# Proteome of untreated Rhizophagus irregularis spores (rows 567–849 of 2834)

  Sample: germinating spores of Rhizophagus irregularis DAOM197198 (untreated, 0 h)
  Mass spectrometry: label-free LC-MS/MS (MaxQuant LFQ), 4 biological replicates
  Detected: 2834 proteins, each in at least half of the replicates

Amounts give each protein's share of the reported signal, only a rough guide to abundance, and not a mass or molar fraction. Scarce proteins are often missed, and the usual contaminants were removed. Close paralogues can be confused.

  RIR_3491200 – N-acylethanolamine amidohydrolase — 330 ppm
  GLOIN_2v1720887 – Chorismate mutase — 330 ppm
  RIR_1925400 – Hhe domain cation binding protein — 330 ppm
  RIR_2502300 – Iron-sulfur protein ribosome biogenesis translation initiation — 320 ppm
  RIR_2563200 – COP9 signalosome complex subunit 6 — 320 ppm
  RIR_1992400 – Carnitine O-acetyltransferase — 320 ppm
  RIR_2374200 – Ubiquitin-like modifier-activating enzyme ATG7 — 320 ppm
  RIR_1967400 – Cysteine synthase A — 320 ppm
  GLOIN_2v109045 – Chaperonin 10-like protein — 320 ppm
  RIR_0024410 – Protein farnesyltransferase subunit beta — 320 ppm
  GLOIN_2v1603843 – Glycosyltransferase family 20 protein — 320 ppm
  GLOIN_2v1644396 – Peptidase M20 domain-containing protein 2 — 320 ppm
  RIR_0829200 – Protein disulfide-isomerase A6 — 320 ppm
  GLOIN_2v1514352 – Prefoldin subunit 3 — 320 ppm
  RIR_0423400 – Uroporphyrinogen decarboxylase — 320 ppm
  RIR_3523200 – Ribosomal 60S subunit protein L26 — 320 ppm
  GLOIN_2v1555064 – Inorganic phosphate transporter (Predicted) — 320 ppm
  RIR_3045100 – Beta-hexosaminidase — 320 ppm
  GLOIN_2v1718949 – Phosphotransferase — 320 ppm
  RIR_3317100 – Uncharacterized protein — 310 ppm
  GLOIN_2v1529029 – Molybdopterin molybdenumtransferase — 310 ppm
  RIR_2869900 – Putative Multiple inositol-polyphosphate phosphatase / 2,3-bisphosphoglycerate 3-phosphatase — 310 ppm
  RIR_2973300 – Actin-related protein 2/3 complex subunit — 310 ppm
  RIR_0708400 – Lrp16 family protein — 310 ppm
  GLOIN_2v1720391 – Uncharacterized protein — 310 ppm
  GLOIN_2v1505111 – Non-specific serine/threonine protein kinase — 310 ppm
  RIR_1380100 – Recombination hotspot-binding protein — 310 ppm
  GLOIN_2v1670834 – Glutathione S-transferase — 310 ppm
  GLOIN_2v1717504 – Carnitine/acyl carnitine carrier — 310 ppm
  RIR_0745400 – Oxidoreductase like protein — 310 ppm
  GLOIN_2v1532091 – Ras protein — 310 ppm
  RIR_0860000 – Putative Plasma membrane phosphate transporter Pho87 — 310 ppm
  GLOIN_2v1705450 – Leukotriene A-4 hydrolase — 310 ppm
  GLOIN_2v1776749 – Phosphatase 2C-like domain-containing protein — 310 ppm
  GLOIN_2v1621243 – Copper radical oxidase — 310 ppm
  RIR_2711700 – Farnesyl pyrophosphate synthase — 310 ppm
  PAC1 – Nuclear distribution protein PAC1 — 310 ppm
  RIR_0437600 – Urease accessory protein — 300 ppm
  RIR_2248100 – Mannose-1-phosphate guanylyltransferase — 300 ppm
  GLOIN_2v1638669 – 3(2),5-bisphosphate nucleotidase — 300 ppm
  GLOINDRAFT_82091 – Amidohydrolase — 300 ppm
  GLOIN_2v1568970 – Alcohol dehydrogenase — 300 ppm
  GLOIN_2v1505244 – Uncharacterized protein — 300 ppm
  GLOIN_2v1524612 – 26S proteasome non-ATPase regulatory subunit 14 — 300 ppm
  RIR_2748500 – Serine/threonine protein kinase — 300 ppm
  GLOIN_2v1630854 – Phosphoglucomutase — 300 ppm
  GLOIN_2v1478292 – Uracil phosphoribosyltransferase — 300 ppm
  GLOIN_2v1709724 – Uncharacterized protein — 300 ppm
  RIR_1935900 – Thioredoxin-like protein — 300 ppm
  RIR_0426700 – COP9 signalosome complex subunit 4 — 300 ppm
  RIR_0532100 – Glyoxal oxidase — 300 ppm
  RIR_1179200 – Protein farnesyltransferase/ geranylgeranyltransferase type-1 subunit alpha — 300 ppm
  GLOIN_2v1757229 – HSP20 family protein — 300 ppm
  RIR_0171500 – RNA binding protein — 290 ppm
  GLOIN_2v1599775 – 26S proteasome regulatory subunit N12 — 290 ppm
  GLOIN_2v1480688 – Citrate transporter — 290 ppm
  GLOIN_2v1694683 – Glycylpeptide N-tetradecanoyltransferase — 290 ppm
  RIR_1174300 – Translation initiation factor 2 subunit 1 — 290 ppm
  GLOIN_2v1849426 – NADH dehydrogenase 1 alpha subcomplex 6 — 290 ppm
  RIR_3486600 – Cold-induced thioredoxin domain-containing protein — 290 ppm
  GLOIN_2v1717299 – Phosphoribosyltransferase — 290 ppm
  GLOIN_2v1452637 – Imidazole glycerol phosphate synthase hisHF — 290 ppm
  RIR_0293700 – Mitogen-activated protein kinase — 290 ppm
  RIR_2817800 – Uncharacterized protein — 290 ppm
  RIR_0682000 – Lactoylglutathione lyase — 290 ppm
  RIR_0783700 – Extracellular dihydrogeodin oxidase/laccase — 290 ppm
  RIR_0187200 – 26S proteasome regulatory subunit N8 — 290 ppm
  GLOINDRAFT_345065 – RNA binding protein Mlo3 — 290 ppm
  RIR_1174500 – Protein phosphatase PP2A regulatory subunit B — 290 ppm
  RIR_3207900 – Putative ferric-chelate reductase 1 — 290 ppm
  GLOIN_2v1709323 – Uncharacterized protein — 290 ppm
  RIR_3286600 – Rab family GTPase — 290 ppm
  GLOIN_2v1565345 – Cell division control protein 12 — 290 ppm
  GLOIN_2v1751486 – Mitochondrial fission 1 protein — 280 ppm
  GLOIN_2v1723755 – Microsomal glutathione S-transferase — 280 ppm
  RIR_0610000 – Arginase — 280 ppm
  RIR_0002400 – Septin 3/9/12 — 280 ppm
  GLOIN_2v1508916 – F-actin-capping protein subunit alpha — 280 ppm
  GLOIN_2v1565514 – Spermidine synthase — 280 ppm
  RIR_1809600 – Threonine dehydratase — 280 ppm
  RIR_3102300 – NAD(P)H:quinone oxidoreductase, type IV — 280 ppm
  RIR_1423600 – Nucleosome assembly protein nap1 — 280 ppm
  RIR_1378900 – Cytokine inducing-glycoprotein — 280 ppm
  GLOIN_2v1495416 – Riboflavin kinase — 280 ppm
  GLOIN_2v1623032 – Short-chain dehydrogenase — 280 ppm
  RIR_2567000 – Enhancer of mRNA-decapping protein 4 — 280 ppm
  RIR_1811400 – Tigr02452 family protein — 280 ppm
  GLOIN_2v1506749 – Cytochrome c oxidase subunit 5a — 280 ppm
  GLOIN_2v1581831 – Mitochondrial hydrogen/potassium transport system protein — 280 ppm
  GLOIN_2v1694470 – ER heat shock protein Lhs1 (Predicted) — 280 ppm
  RIR_0088600 – Acetyl-CoA C-acetyltransferase — 280 ppm
  GLOIN_2v1623628 – 60S ribosomal protein L37 — 280 ppm
  RIR_0276900 – Eukaryotic translation initiation factor 2C — 280 ppm
  GLOIN_2v1789790 – Calcineurin temperature suppressor cts1 — 280 ppm
  GLOIN_2v1593705 – Oxidoreductase — 280 ppm
  GLOIN_2v1525622 – Potassium hydrogen antiporter — 270 ppm
  RIR_1110000 – Cytochrome p450 monooxygenase — 270 ppm
  RIR_1195900 – Serine/threonine protein kinase — 270 ppm
  GLOIN_2v1621621 – Alanine acetyltransferase — 270 ppm
  RIR_1809300 – Eukaryotic translation initiation factor 2C — 270 ppm
  RIR_1131600 – GTPase imap family member 8-like — 270 ppm
  GLOIN_2v1632275 – Inosine-5-monophosphate dehydrogenase — 270 ppm
  GLOIN_2v1764471 – F-type H+-transporting ATPase subunit f — 270 ppm
  RIR_2661300 – Mitochondrial import receptor subunit TOM70 — 270 ppm
  RIR_1268100 – PRA1 family protein — 270 ppm
  GLOINDRAFT_333917 – Phosphoesterase, dhha1 — 270 ppm
  RIR_2872100 – Ran protein binding protein — 270 ppm
  RIR_1694200 – Serine/threonine protein kinase — 260 ppm
  RIR_3086200 – Homoaconitase, mitochondrial — 260 ppm
  GLOINDRAFT_346780 – Neutral ceramidase — 260 ppm
  GLOIN_2v1507392 – Oxidoreductase, zinc-binding dehydrogenase family — 260 ppm
  RIR_0098600 – ATP-binding cassette, subfamily D (ALD), peroxisomal long-chain fatty acid import protein — 260 ppm
  GLOIN_2v1714897 – Aldehyde/histidinol dehydrogenase — 260 ppm
  GLOINDRAFT_342412 – Cytochrome c isoform 2 — 260 ppm
  GLOIN_2v1776414 – NADH-ubiquinone oxidoreductase subunit — 260 ppm
  RIR_3447400 – Eukaryotic translation initiation factor 3 subunit D — 260 ppm
  GLOIN_2v1515035 – Acyl-CoA-binding protein — 260 ppm
  GLOINDRAFT_334977 – Coatomer subunit delta — 260 ppm
  RIR_2181400 – Ubiquitin-activating enzyme E1 C — 260 ppm
  cyn1 – Cyanate hydratase — 260 ppm
  GLOIN_2v1552749 – Sel1 repeat-containing protein — 260 ppm
  RIR_2190400 – Adenylyl cyclase-associated protein — 260 ppm
  GLOIN_2v1537952 – Glycogen [starch] synthase — 260 ppm
  GLOIN_2v1731283 – Carbohydrate esterase family 4 protein — 260 ppm
  RIR_1911200 – Protein mmf1 — 260 ppm
  RIR_2131900 – Phosphoserine phosphatase — 260 ppm
  GLOIN_2v1556107 – Actin lateral binding protein — 260 ppm
  GLOIN_2v1514526 – Putative vacuolar sorting ATPase Vps4 — 260 ppm
  RIR_2373800 – Vesicle-associated membrane protein 712 — 260 ppm
  GLOIN_2v1655359 – DNA replication protein yhm2 — 260 ppm
  GLOIN_2v1564762 – ATP-dependent RNA helicase DBP5 — 260 ppm
  RIR_0206000 – Translation elongation factor 2 — 260 ppm
  GLOINDRAFT_40100 – 26S proteasome regulatory subunit T5 — 260 ppm
  RIR_1026200 – Uncharacterized protein — 260 ppm
  RIR_2703900 – 3-hydroxy-3-methylglutaryl coenzyme A synthase — 260 ppm
  RIR_0828000 – Alcohol dehydrogenase, zinc-containing — 260 ppm
  GLOIN_2v1473020 – Nucleoside phosphorylase domain-containing protein — 250 ppm
  RIR_2131800 – Serine/threonine protein phosphatase 5 phosphatase, putative — 250 ppm
  RIR_0845400 – Phospho-2-dehydro-3-deoxyheptonate aldolase — 250 ppm
  GLOIN_2v1873355 – Uncharacterized protein — 250 ppm
  GLOIN_2v1589559 – Twinfilin — 250 ppm
  RIR_1102500 – Arginine biosynthesis bifunctional protein ArgJ, mitochondrial — 250 ppm
  RIR_2371700 – Protein serine/threonine kinase — 250 ppm
  GLOIN_2v1574944 – 2-nitropropane dioxygenase — 250 ppm
  RIR_2125400 – Lysophospholipase — 250 ppm
  GLOIN_2v1699204 – Carboxypeptidase — 250 ppm
  GLOIN_2v1627940 – Uncharacterized protein — 250 ppm
  GLOIN_2v1780171 – E2 ubiquitin-conjugating protein MMS2 — 250 ppm
  RIR_3481300 – NADH-ubiquinone oxidoreductase subunit — 250 ppm
  RIR_0070800 – Dipeptidyl-peptidase and tripeptidyl-peptidase — 250 ppm
  GLOIN_2v1608973 – Imidazoleglycerol-phosphate dehydratase — 240 ppm
  GLOIN_2v1677290 – Homoisocitrate dehydrogenase — 240 ppm
  GLOINDRAFT_337526 – Proteinase inhibitor, propeptide — 240 ppm
  RIR_3083000 – Proteasome activator subunit 4 — 240 ppm
  GLOIN_2v1678344 – Uncharacterized protein — 240 ppm
  RIR_1798100 – Stomatin-like protein — 240 ppm
  GLOIN_2v1624472 – Chitin deacetylase — 240 ppm
  RIR_0187100 – Dihydropteridine reductase — 240 ppm
  GLOIN_2v1514202 – Carbamoyl-phosphate synthase / aspartate carbamoyltransferase — 240 ppm
  GLOIN_2v1615114 – ER membrane insertion protein get4 — 240 ppm
  GLOINDRAFT_176092 – Uncharacterized protein — 240 ppm
  GLOIN_2v1695656 – Crinkler effector protein N-terminal domain-containing protein — 240 ppm
  GLOIN_2v1771990 – 26S proteasome non-ATPase regulatory subunit — 240 ppm
  GLOIN_2v1599565 – Nadph:quinone reductase — 240 ppm
  RIR_1121900 – HLH DNA binding protein — 240 ppm
  RIR_2578000 – Dolichyl-diphosphooligosaccharide--protein glycosyltransferase subunit 1 — 240 ppm
  GLOIN_2v1582081 – C-type lectin protein — 240 ppm
  GLOIN_2v1727488 – Methionyl-tRNA synthetase — 240 ppm
  GLOIN_2v1578689 – Mitochondrial carrier protein — 240 ppm
  GLOIN_2v1568776 – Hydroxymethylglutaryl-CoA lyase — 240 ppm
  RIR_1858600 – Cytochrome p450 monooxygenase — 240 ppm
  GLOIN_2v1486204 – Alanine transaminase — 240 ppm
  GLOIN_2v1642281 – Survival factor 1 — 240 ppm
  RIR_3266400 – COP9 signalosome complex subunit 3 — 240 ppm
  GLOIN_2v1512331 – Ras homolog gene family, member A — 230 ppm
  GLOIN_2v1466658 – Eukaryotic translation initiation factor 3 subunit H — 230 ppm
  GLOIN_2v1723683 – Arp2/3 complex 34 kDa subunit — 230 ppm
  RIR_2492800 – Translation elongation facter 1-alpha — 230 ppm
  GLOIN_2v1781542 – Pre-mRNA-splicing helicase BRR2 — 230 ppm
  GLOIN_2v1722950 – Aspartic peptidase A1 — 230 ppm
  GLOIN_2v1614394 – Uncharacterized protein — 230 ppm
  RIR_3269700 – NADH dehydrogenase ubiquinone — 230 ppm
  GLOIN_2v1731397 – Mismatch base pair and cruciform DNA recognition protein hmp1 — 230 ppm
  RIR_1996300 – Nuclear and cytoplasmic polyadenylated RNA-binding protein pub1 — 230 ppm
  GLOINDRAFT_87405 — 230 ppm
  GLOINDRAFT_155682 – Mynd domain protein — 230 ppm
  GLOIN_2v1649754 – FACT complex subunit SPT16 — 230 ppm
  GLOIN_2v1723655 – Calreticulin — 230 ppm
  RIR_3033600 – 60S ribosomal protein L34 — 230 ppm
  MET3 – Sulfate adenylyltransferase — 230 ppm
  RIR_3075900 – Hsp90 co-chaperone CDC37 — 220 ppm
  RIR_0513200 – Cop9 signalosome complex subunit 7 — 220 ppm
  RIR_1083500 – Omega-amidase — 220 ppm
  RIR_0340100 – Phosphatidylinositol transfer protein — 220 ppm
  GLOIN_2v1565255 – Diphosphomevalonate decarboxylase — 220 ppm
  GLOIN_2v1725045 – Non-snRNP spliceosome component required for DNA repair — 220 ppm
  RIR_1972000 – M protein repeat protein — 220 ppm
  GLOINDRAFT_262119 – mRNA-binding protein npl3 — 220 ppm
  GLOIN_2v1524932 – Aldehyde dehydrogenase — 220 ppm
  RIR_0340800 – Phenylalanyl-tRNA synthetase alpha chain — 220 ppm
  GLOIN_2v1546262 – COP9 signalosome complex subunit 2 — 220 ppm
  GLOIN_2v1524112 – Autophagy-related protein 3 — 220 ppm
  GLOIN_2v1671134 – Actin — 220 ppm
  GLOIN_2v1461254 – S-methyl-5-thioadenosine phosphorylase — 220 ppm
  RIR_1803800 – Asparaginyl-tRNA synthetase — 220 ppm
  GLOIN_2v1783166 – Related to msl5-branch point bridging protein — 220 ppm
  RIR_2840400 – Proteasome regulatory particle lid subunit rpn13 — 220 ppm
  RIR_3446900 – Methylmalonyl-CoA mutase — 220 ppm
  RIR_1785700 – von willebrand factor a domain-containing protein 8-like — 220 ppm
  RIR_1196900 – 6-hydroxy-D-nicotine oxidase — 220 ppm
  GLOIN_2v1524838 – Cytochrome c oxidase subunit — 220 ppm
  RIR_0825400 – Kinesin-like protein — 220 ppm
  GLOIN_2v1715307 – Uncharacterized protein — 220 ppm
  RIR_0013500 – 9-o-acetyl-n-acetylneuraminate esterase — 220 ppm
  GLOIN_2v1720088 – 2,4-dienoyl-coa reductase — 220 ppm
  RIR_2506600 – Iq domain-containing calmodulin-binding protein — 220 ppm
  RIR_1927800 – Translocation protein SEC63 — 220 ppm
  GLOIN_2v1592349 – Eukaryotic translation initiation factor 3 subunit F — 210 ppm
  GLOIN_2v1841731 – E3 ubiquitin-protein ligase rnf213-like — 210 ppm
  RIR_1421400 – Protein transport protein SEC61 subunit alpha — 210 ppm
  RIR_1972900 – Prephenate dehydrogenase — 210 ppm
  RIR_2506700 – General transcriptional repressor — 210 ppm
  RIR_0854100 – Altered inheritance of mitochondria protein 24, mitochondrial — 210 ppm
  RIR_3488400 – Pi31 proteasome regulator domain-containingprotein — 210 ppm
  RIR_3149900 – Aldo/keto reductase — 210 ppm
  GLOIN_2v1655940 – Uncharacterized protein — 210 ppm
  RIR_1047000 – Uncharacterized protein — 210 ppm
  GLOIN_2v1514961 – Extracellular metalloproteinase — 210 ppm
  GLOIN_2v1541366 – HIT-like domain-containing protein — 210 ppm
  RIR_1357400 – Protein kinase C — 210 ppm
  GLOIN_2v1722511 – Histidine phosphatase superfamily — 210 ppm
  GLOIN_2v1707961 – Sterol-binding protein — 210 ppm
  RIR_2872200 – S-phase kinase-associated protein 1 — 200 ppm
  GLOIN_2v1687550 – Non-specific serine/threonine protein kinase — 200 ppm
  GLOIN_2v1857668 – YABBY protein C-terminal domain-containing protein — 200 ppm
  GLOIN_2v1547622 – Copper chaperone — 200 ppm
  RIR_2236600 – Serine/threonine protein kinase — 200 ppm
  GLOIN_2v1508962 – F-type H+-transporting ATPase subunit k — 200 ppm
  GLOIN_2v1663308 – Isoflavone reductase family protein cipa — 200 ppm
  RIR_1282900 – Chitin deacetylase — 200 ppm
  RIR_3339700 – Lipase/esterase family protein — 200 ppm
  RIR_1492600 – Eukaryotic translation initiation factor 2-alpha kinase 2 — 200 ppm
  RIR_2885200 – ATP-binding cassette, subfamily F, member 2 — 200 ppm
  RIR_0183200 – AP-1 complex subunit gamma — 200 ppm
  RIR_0421000 – Proliferating cell nuclear antigen — 200 ppm
  GLOIN_2v1539880 – Beta-flanking protein — 200 ppm
  RIR_2497200 – Enoyl-coa hydratase/isomerase family protein — 200 ppm
  RIR_2267300 – B30.2/SPRY domain-containing protein — 200 ppm
  RIR_3254900 – Oxidoreductase, short-chain dehydrogenase/reductase family — 200 ppm
  GLOINDRAFT_347375 – NADH dehydrogenase (Ubiquinone) 1 beta subcomplex subunit 9 — 200 ppm
  RIR_1936400 – NAD(P)-binding protein — 200 ppm
  RIR_2148100 – Calcium binding protein caleosin — 200 ppm
  RIR_0361000 — 200 ppm
  RIR_1813600 – Ubiquitin hydrolase — 200 ppm
  GLOIN_2v1465496 – ER to Golgi transport-related protein — 190 ppm
  GLOIN_2v1728042 – Duf427 domain-containing protein — 190 ppm
  GLOIN_2v1620480 – Cell division control protein 42 — 190 ppm
  RIR_2912100 – Patatin — 190 ppm
  GLOIN_2v1721362 – Uncharacterized protein — 190 ppm
  RIR_2369700 – Outer membrane protein insertion porin family — 190 ppm
  RIR_3529000 – UDP-glucuronate decarboxylase — 190 ppm
  RIR_2338600 – AMPK1_CBM domain-containing protein — 190 ppm
  RIR_1809500 – Adenylosuccinate synthetase — 190 ppm
  GLOINDRAFT_13224 – Btb/poz domain-containing protein 9-like — 190 ppm
  RIR_0365400 – Serine/threonine-protein kinase — 190 ppm
  RIR_1177600 – Sorting nexin — 190 ppm
  RIR_1006700 – Translation initiation factor 4E — 190 ppm
  GLOIN_2v1883405 – Uncharacterized protein — 190 ppm
  RIR_1996500 – Dynamin-related GTPase mgm1 — 190 ppm
  RIR_0340000 – Dynactin 1 — 190 ppm
  RIR_3085000 – Gdsl family lipase — 190 ppm
  TIF34 – Eukaryotic translation initiation factor 3 subunit I — 190 ppm
  RIR_1059600 – Pentatricopeptide repeat protein — 190 ppm
  GLOIN_2v1647742 – Serine/threonine kinase receptor associated protein — 190 ppm
  RIR_0717200 – Dolichyl-diphosphooligosaccharide--protein glycosyltransferase subunit WBP1 — 190 ppm
  GLOIN_2v1679675 – ATP-dependent RNA helicase MSS116 — 190 ppm
  GLOIN_2v1585890 – Ribose 5-phosphate isomerase A — 190 ppm
  RIR_3469500 – Rho family GTPase Rho1 — 190 ppm
  RIR_1613300 – Adenylate kinase — 190 ppm
  GLOINDRAFT_145826 – Calcium binding protein 39 — 190 ppm
  GLOIN_2v144191 – Peptide chain release factor eRF1/aRF1 — 190 ppm
  GLOIN_2v1564767 – Plant late embryo abundant (Lea) related — 190 ppm
  RIR_1994200 – ATP-binding cassette, subfamily D (ALD), peroxisomal long-chain fatty acid import protein — 190 ppm